**Chlamydomonas reinhardtii CHLRE_09g401600v5, DNA/RNA-binding protein Alba-like domain-containing protein**

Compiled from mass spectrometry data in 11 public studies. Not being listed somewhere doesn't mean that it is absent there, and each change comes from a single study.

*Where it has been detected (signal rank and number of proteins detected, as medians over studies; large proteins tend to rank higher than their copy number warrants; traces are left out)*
cultured cells: no. 1300 of 3000 (9 studies, middle half 1200 to 1600)

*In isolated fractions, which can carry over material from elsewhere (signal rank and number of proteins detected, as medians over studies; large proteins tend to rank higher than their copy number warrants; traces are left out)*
cultured cells, nucleus: no. 110 of 460 (1 study)

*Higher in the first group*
high light for 24 h vs normal light [Chlamydomonas reinhardtii cells grown photoautotrophically in TP medium (strains CC-124, CC-125 and CC-4375 IFT46::YFP)]: 1.9-fold (n=12)